Protein content of cultured human skin fibroblasts from a control individual (rows 1–310 of 9002)

Whole-cell lysates of cultured dermal fibroblasts from an age-matched control individual were measured by label-free data-independent acquisition mass spectrometry after splitting peptides into three fractions. The cells served as the reference for fibroblasts from a patient with isolated cytochrome c oxidase (complex IV) deficiency caused by variants in COA7, a mitochondrial factor needed to assemble complex IV.

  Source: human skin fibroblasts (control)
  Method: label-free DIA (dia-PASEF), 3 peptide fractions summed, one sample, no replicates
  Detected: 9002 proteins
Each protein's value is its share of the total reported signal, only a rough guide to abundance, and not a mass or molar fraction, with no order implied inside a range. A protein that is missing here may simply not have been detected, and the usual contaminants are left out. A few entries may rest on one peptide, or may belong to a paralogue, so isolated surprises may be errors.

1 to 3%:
gene	description
AHNAK	Neuroblast differentiation-associated protein AHNAK
BSG	Basigin
ENO1	Alpha-enolase
H2AC11/H2AC12/H2AC14/…	Histone H2A type 1
HSPB1	Heat shock protein beta-1
LMNA	Prelamin-A/C
MYL12A	Myosin light chain 12A
MYL6	Myosin light chain 6
PKM	Pyruvate kinase PKM
PPIA	Peptidyl-prolyl cis-trans isomerase A
VIM	Vimentin

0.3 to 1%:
symbol	name
ACTB	Actin, cytoplasmic 1
ALDOA	Fructose-bisphosphate aldolase A
ATP5F1A	ATP synthase F(1) complex subunit alpha, mitochondrial
CALD1	Caldesmon
CALR	Calreticulin
CAMK2D	Calcium/calmodulin-dependent protein kinase type II subunit delta
CAV1	Caveolin-1
CAVIN1	Caveolae-associated protein 1
CCT3	T-complex protein 1 subunit gamma
EEF1A1	Elongation factor 1-alpha 1
EIF3G	Eukaryotic translation initiation factor 3 subunit G
ETFB	Electron transfer flavoprotein subunit beta
FKBP10	Peptidyl-prolyl cis-trans isomerase FKBP10
FLNA	Filamin-A
GPX1	Glutathione peroxidase 1
H4C1	Histone H4
HNRNPR	Heterogeneous nuclear ribonucleoprotein R
HSP90B1	Endoplasmin
HSPA5	Endoplasmic reticulum chaperone BiP
KGD4	Alpha-ketoglutarate dehydrogenase component 4
LDHA	L-lactate dehydrogenase A chain
LDHB	L-lactate dehydrogenase B chain
LIMA1	LIM domain and actin-binding protein 1
MTPN	Myotrophin
MVP	Major vault protein
MYH9	Myosin-9
P4HB	Protein disulfide-isomerase
PDIA3	Protein disulfide-isomerase
PDIA6	Protein disulfide-isomerase A6
PFN1	Profilin-1
PLEC	Plectin
PLIN3	Perilipin-3
PRDX6	Peroxiredoxin-6
PRKCSH	Glucosidase 2 subunit beta
PSAP	Prosaposin
RCN3	Reticulocalbin-3
RPL12	Large ribosomal subunit protein uL11
RPL22	Large ribosomal subunit protein eL22
RPL23A	Large ribosomal subunit protein uL23
RPL35A	Large ribosomal subunit protein eL33
RPS12	Small ribosomal subunit protein eS12
RPS17	Small ribosomal subunit protein eS17
RPS18	Small ribosomal subunit protein uS13
RPS21	Small ribosomal subunit protein eS21
RPS5	Small ribosomal subunit protein uS7
RPSA	Small ribosomal subunit protein uS2
SH3BGRL3	SH3 domain-binding glutamic acid-rich-like protein 3
SND1	Staphylococcal nuclease domain-containing protein 1
SSR1	Translocon-associated protein subunit alpha
TAGLN	Transgelin
TPI1	Triosephosphate isomerase
TPT1	Translationally-controlled tumor protein
TUBB4B	Tubulin beta-4B chain
TXN	Thioredoxin
VCP	Transitional endoplasmic reticulum ATPase
YWHAZ	14-3-3 protein zeta/delta

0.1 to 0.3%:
gene_name	description
ACTG1	Actin gamma 1
ACTN1	Alpha-actinin-1
ACTN4	Actinin alpha 4
ADD3	Gamma-adducin
ANXA2	Annexin A2
ANXA5	Annexin A5
ANXA6	Annexin
ATP5F1B	ATP synthase F(1) complex subunit beta, mitochondrial
BTF3L4	Transcription factor BTF3 homolog 4
CANX	Calnexin
CAPZA1	F-actin-capping protein subunit alpha-1
CAPZA2	F-actin-capping protein subunit alpha-2
CD44	CD44 antigen
CD59	CD59 glycoprotein
CKB	Creatine kinase B-type
CLIC1	Chloride intracellular channel protein 1
CLPTM1	Putative lipid scramblase CLPTM1
CNN2	Calponin-2
COL1A1	Collagen alpha-1(I) chain
COL2A1	Collagen alpha-1(II) chain
CRIP2	Cysteine-rich protein 2
CTSB	Cathepsin B
CUTA	Protein CutA
DBN1	Drebrin
DDAH2	Putative hydrolase DDAH2
DSTN	Destrin
EEF1B2	Elongation factor 1-beta
EEF1D	Elongation factor 1-delta
EEF2	Elongation factor 2
EHD2	EH domain-containing protein 2
EIF1AX	Eukaryotic translation initiation factor 1A, X-chromosomal
EIF4H	Eukaryotic translation initiation factor 4H
ENDOD1	Endonuclease domain-containing 1 protein
FKBP1A	Peptidyl-prolyl cis-trans isomerase FKBP1A
FLNB	Filamin-B
FLNC	Filamin-C
FN1	Fibronectin
GAPDH	Glyceraldehyde-3-phosphate dehydrogenase
GLO1	Lactoylglutathione lyase
GSTP1	Glutathione S-transferase P
H1-4	Histone H1.4
H2BC11	Histone H2B type 1-J
HADHB	Trifunctional enzyme subunit beta, mitochondrial
HDGF	Hepatoma-derived growth factor
HDLBP	Vigilin
HNRNPA2B1	Heterogeneous nuclear ribonucleoproteins A2/B1
HNRNPC	Heterogeneous nuclear ribonucleoproteins C1/C2
HNRNPK	Heterogeneous nuclear ribonucleoprotein K
HNRNPLL	Heterogeneous nuclear ribonucleoprotein L like
HSP90AA1	Heat shock protein HSP 90-alpha
HSPB6	Heat shock protein beta-6
IQGAP1	Ras GTPase-activating-like protein IQGAP1
ITGB1	Integrin beta-1
KHSRP	Far upstream element-binding protein 2
LAP3	Cytosol aminopeptidase
LGALS1	Galectin-1
LGALS3	Galectin-3
LMNB2	Lamin-B2
LMO7	LIM domain 7
MAP1B	Microtubule-associated protein 1B
MBNL2	Muscleblind-like protein 2
METTL26	Methyltransferase-like 26
MYL9	Myosin regulatory light polypeptide 9
NCL	Nucleolin
NME2	Nucleoside diphosphate kinase B
NUDCD2	NudC domain-containing protein 2
OLA1	Obg-like ATPase 1
P4HA2	Prolyl 4-hydroxylase subunit alpha-2
PALLD	Palladin
PARK7	Parkinson disease protein 7
PCBP2	Poly(rC)-binding protein 2
PGAM1	Phosphoglycerate mutase 1
PGK1	Phosphoglycerate kinase 1
PPA1	Inorganic pyrophosphatase
PPP1R12A	Protein phosphatase 1 regulatory subunit 12A
PRDX4	Peroxiredoxin-4
PRDX5	Peroxiredoxin-5, mitochondrial
PRKAR1A	cAMP-dependent protein kinase type I-alpha regulatory subunit
PSMA1	Proteasome subunit alpha type-1
PSMA5	Proteasome subunit alpha type-5
PSMA7	Proteasome subunit alpha type-7
QTRT1	Queuine tRNA-ribosyltransferase catalytic subunit 1
RAB3B	Ras-related protein Rab-3B
RAB7A	Ras-related protein Rab-7a
RDX	Radixin
RPL10	Large ribosomal subunit protein uL16
RPL10A	Large ribosomal subunit protein uL1
RPL18	Large ribosomal subunit protein eL18
RPL26	Large ribosomal subunit protein uL24
RPL29	Large ribosomal subunit protein eL29
RPL3	Large ribosomal subunit protein uL3
RPL32	Large ribosomal subunit protein eL32
RPL6	Large ribosomal subunit protein eL6
RPS2	Small ribosomal subunit protein uS5
RPS25	Small ribosomal subunit protein eS25
RPS3	Small ribosomal subunit protein uS3
RPS4Y1	Small ribosomal subunit protein eS4, Y isoform 1
RPS9	Small ribosomal subunit protein uS4
S100A4	Protein S100-A4
SEPTIN2	Septin-2
SEPTIN7	Septin-7
SNAP29	Synaptosomal-associated protein 29
SNRPD2	Small nuclear ribonucleoprotein Sm D2
SRP9	Signal recognition particle 9 kDa protein
SRSF3	Serine/arginine-rich splicing factor 3
STMN1	Stathmin
STOM	Stomatin
SUGT1	Protein SGT1 homolog
TALDO1	Transaldolase
TCP1	T-complex protein 1 subunit alpha
TIMM9	Mitochondrial import inner membrane translocase subunit Tim9
TKT	Transketolase
TLN1	Talin-1
TMSB10	Thymosin beta-10
TMSB4X	Thymosin beta-4
TPM1	Tropomyosin 1
TPM4	Tropomyosin 4
TUBB	Tubulin beta chain
UQCRB	Cytochrome b-c1 complex subunit 7
VCL	Vinculin
XPO5	Exportin-5
YAP1	Transcriptional coactivator YAP1
YBX1	Y-box-binding protein 1

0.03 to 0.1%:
gene	protein
AAMDC	Mth938 domain-containing protein
ABRACL	Costars family protein ABRACL
ACSL3	Fatty acid CoA ligase Acsl3
ADH5	Alcohol dehydrogenase class-3
AIMP2	Aminoacyl tRNA synthase complex-interacting multifunctional protein 2
ANXA1	Annexin A1
ANXA4	Annexin A4
ARL6IP5	PRA1 family protein 3
ARPC5	Actin-related protein 2/3 complex subunit 5
ASPH	Aspartyl/asparaginyl beta-hydroxylase
ATP2B1	Plasma membrane calcium-transporting ATPase 1
C11orf68	UPF0696 protein C11orf68
CAND1	Cullin-associated NEDD8-dissociated protein 1
CAPN1	Calpain-1 catalytic subunit
CCT5	T-complex protein 1 subunit epsilon
CCT8	T-complex protein 1 subunit theta
CDH13	Cadherin-13
CFL2	Cofilin-2
COL1A2	Collagen alpha-2(I) chain
COL6A3	Collagen alpha-3(VI) chain
CORO1B	Coronin-1B
COX5B	Cytochrome c oxidase subunit 5B, mitochondrial
CTSD	Cathepsin D
CTSZ	Cathepsin Z
DBNL	Drebrin-like protein
DPYSL2	Dihydropyrimidinase-related protein 2
DPYSL3	Dihydropyrimidinase-related protein 3
DYNLRB1	Dynein light chain roadblock-type 1
DYNLT1	Dynein light chain Tctex-type 1
EEF1G	Elongation factor 1-gamma
EIF2S2	Eukaryotic translation initiation factor 2 subunit 2
EIF4A1	Eukaryotic initiation factor 4A-I
EIF4EBP1	Eukaryotic translation initiation factor 4E-binding protein 1
ELOC	Elongin-C
EMC2	ER membrane protein complex subunit 2
ERP29	Endoplasmic reticulum resident protein 29
ETFA	Electron transfer flavoprotein subunit alpha
FAH	Fumarylacetoacetase
FHL2	Four and a half LIM domains protein 2
FKBP11	Peptidyl-prolyl cis-trans isomerase FKBP11
FSCN1	Fascin
GDI2	Rab GDP dissociation inhibitor beta
GNG2	Guanine nucleotide-binding protein G(I)/G(S)/G(O) subunit gamma-2
GSN	Gelsolin
H1-10	Histone H1.10
HDDC3	Guanosine-3',5'-bis(diphosphate) 3'-pyrophosphohydrolase MESH1
HLA-C	HLA class I histocompatibility antigen, C alpha chain
HNRNPA1	Heterogeneous nuclear ribonucleoprotein A1
HNRNPF	Heterogeneous nuclear ribonucleoprotein F
HNRNPU	Heterogeneous nuclear ribonucleoprotein U
HSPA1A/HSPA1B	Heat shock 70 kDa protein 1A
HSPA8	Heat shock cognate 71 kDa protein
HSPB7	Heat shock protein beta-7
IAH1	Isoamyl acetate-hydrolyzing esterase 1 homolog
KHDRBS1	KH domain-containing, RNA-binding, signal transduction-associated protein 1
KIF5A	Kinesin heavy chain isoform 5A
KPNA4	Importin subunit alpha-3
LSM3	U6 snRNA-associated Sm-like protein LSm3
LYRM7	Complex III assembly factor LYRM7
MAP4	Microtubule-associated protein
MDH1	Malate dehydrogenase, cytoplasmic
MSN	Moesin
MTHFD1	C-1-tetrahydrofolate synthase, cytoplasmic
MTHFD1L	Monofunctional C1-tetrahydrofolate synthase, mitochondrial
MYH10	Myosin-10
MYLK	Myosin light chain kinase, smooth muscle
NPM1	Nucleophosmin
NPTN	Neuroplastin
PCBP1	Poly(rC)-binding protein 1
PDLIM1	PDZ and LIM domain protein 1
PEBP1	Phosphatidylethanolamine-binding protein 1
PELP1	Proline-, glutamic acid- and leucine-rich protein 1
PITPNB	Phosphatidylinositol transfer protein beta isoform
PRDX1	Peroxiredoxin-1
PRDX2	Peroxiredoxin-2
PSPC1	Paraspeckle component 1
PTBP1	Polypyrimidine tract-binding protein 1
RACK1	Small ribosomal subunit protein RACK1
RAD23B	UV excision repair protein RAD23 homolog B
RBM3	RNA-binding protein 3
RCN1	Reticulocalbin-1
RHOA	Transforming protein RhoA
RPE	Ribulose-phosphate 3-epimerase
RPL11	Large ribosomal subunit protein uL5
RPL13	Large ribosomal subunit protein eL13
RPL17	Large ribosomal subunit protein uL22
RPL21	Large ribosomal subunit protein eL21
RPL24	Large ribosomal subunit protein eL24
RPL31	Large ribosomal subunit protein eL31
RPL7A	Large ribosomal subunit protein eL8
RPL9	Large ribosomal subunit protein uL6
RPS11	Small ribosomal subunit protein uS17
RPS14	Small ribosomal subunit protein uS11
RPS19	Small ribosomal subunit protein eS19
RPS23	Small ribosomal subunit protein uS12
RPS4X	Small ribosomal subunit protein eS4, X isoform
RPS8	Small ribosomal subunit protein eS8
RTN4	Reticulon-4
SDHB	Succinate dehydrogenase [ubiquinone] iron-sulfur subunit, mitochondrial
SEC62	Translocation protein SEC62
SERPINH1	Serpin H1
SF3B2	Splicing factor 3B subunit 2
SGTA	Small glutamine-rich tetratricopeptide repeat-containing protein alpha
SH3GL1	Endophilin-A2
SPTAN1	Spectrin alpha chain, non-erythrocytic 1
SSR4	Translocon-associated protein subunit delta
TAGLN2	Transgelin-2
TNKS1BP1	182 kDa tankyrase-1-binding protein
TPBG	Trophoblast glycoprotein
TPM3	Tropomyosin alpha-3 chain
TRMT112	Multifunctional methyltransferase subunit TRM112-like protein
TUBB2A	Tubulin beta-2A chain
TXNDC17	Thioredoxin domain-containing protein 17
TXNL1	Thioredoxin-like protein 1
VASN	Vasorin
WDR1	WD repeat-containing protein 1
YARS1	Tyrosine--tRNA ligase, cytoplasmic
YKT6	Synaptobrevin homolog YKT6
YWHAB	14-3-3 protein beta/alpha
ZYX	Zyxin

The most abundant proteins are cytoskeletal and contractile components typical of cultured fibroblasts, such as vimentin, non-muscle myosin light chains and myosin-9, caldesmon and transgelin. Glycolytic enzymes, ribosomal proteins and endoplasmic reticulum folding factors also rank high, including the collagen-processing enzymes P4HB and FKBP10. All values come from a single control cell line.